Coq5 – 2-methoxy-6-polyprenyl-1 4-benzoquinol methylase mitochondrial in Mesocricetus auratus [A0A1U7R447]

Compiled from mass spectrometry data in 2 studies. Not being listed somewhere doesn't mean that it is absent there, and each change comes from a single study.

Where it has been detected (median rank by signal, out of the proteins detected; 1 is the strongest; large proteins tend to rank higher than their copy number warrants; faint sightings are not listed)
inferior colliculus: rank 1600 of 5000 (1 study)
BHK-21 cells: rank 3400 of 7000 (1 study)

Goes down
4 °C cold exposure vs 37 °C — hamster BHK-21 fibroblast cells — 1.3x (n=4)